## UDP-glucose:glycoprotein glucosyltransferase 1 (I79_004104), Cricetulus griseus

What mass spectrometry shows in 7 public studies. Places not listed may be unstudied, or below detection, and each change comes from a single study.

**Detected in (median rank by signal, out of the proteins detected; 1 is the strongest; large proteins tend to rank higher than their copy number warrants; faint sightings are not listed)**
* CHO-K1GS cells; no. 150 of 4700 (1 study)
* CHO-K1 cells; no. 340 of 3700 (4 studies, 97 to 810)
* V79 cells; no. 560 of 2200 (1 study)
* CHO cells; no. 600 of 1200 (1 study)

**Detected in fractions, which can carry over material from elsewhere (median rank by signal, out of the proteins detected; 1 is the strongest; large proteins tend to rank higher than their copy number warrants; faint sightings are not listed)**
* CHO cells, subcellular fractions pooled; no. 210 of 4600 (1 study)